Title: ttn-1 (Titin homolog), Caenorhabditis elegans

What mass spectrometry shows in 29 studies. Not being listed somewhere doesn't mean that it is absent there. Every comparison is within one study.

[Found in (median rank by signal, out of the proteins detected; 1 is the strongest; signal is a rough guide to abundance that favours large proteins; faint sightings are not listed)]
gravid adult [rank 94 of 3400 (1 study)]
young adult [rank 250 of 4900 (3 studies, 19 to 810)]
adult worm [rank 240 of 2100 (1 study)]
larva [rank 390 of 3300 (1 study)]
L4 larva [rank 450 of 3800 (2 studies, 350 to 560)]
whole body [rank 590 of 5100 (9 studies, middle half 480 to 860)]
whole organism [rank 580 of 4100 (6 studies, 110 to 3100)]
whole animal [rank 670 of 4700 (4 studies, 530 to 870)]
dauer larva [rank 620 of 3100 (1 study)]

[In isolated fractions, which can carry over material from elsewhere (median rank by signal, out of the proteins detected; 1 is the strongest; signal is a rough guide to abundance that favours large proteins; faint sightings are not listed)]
whole animal, polysomes [rank 240 of 2900 (1 study)]
whole-animal lysate, soluble fraction [rank 570 of 4000 (1 study)]
L4 larva, mitochondria [rank 1200 of 5900 (1 study)]
whole animal, insoluble fraction [rank 1000 of 3900 (1 study)]

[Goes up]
insoluble fraction of lysate from non-synchronized hsp-17 deletion Caenorhabditis elegans heated at 37 °C | added Hsp16.2 vs no added chaperone | 3.1× (n=4)
insoluble fraction of lysate from non-synchronized hsp-17 deletion Caenorhabditis elegans heated at 37 °C | added Sip1 vs no added chaperone | 2.6× (n=4)

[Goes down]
insoluble protein aggregates from Caenorhabditis elegans | day 6 vs day 0, wild type | 1.9× (n=3)

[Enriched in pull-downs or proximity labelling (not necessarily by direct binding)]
antiserum co-immunoprecipitations from lysate of mixed-stage Caenorhabditis elegans worms | Sip1 pull-down vs pre-immune serum control, at 20 °C | 3.2× (n=3)
antiserum co-immunoprecipitations from lysate of mixed-stage Caenorhabditis elegans worms | Sip1 pull-down vs pre-immune serum control, at 37 °C | 7× (n=3)
antiserum co-immunoprecipitations from lysate of mixed-stage Caenorhabditis elegans worms | Hsp16.2 pull-down vs pre-immune serum control, at 37 °C | 6.8× (n=3)
streptavidin pull-downs from whole-worm lysates of Caenorhabditis elegans | SUTU-7::TurboID pull-down vs rab-3 promoter TurboID control pull-down | 4.5× (n=3)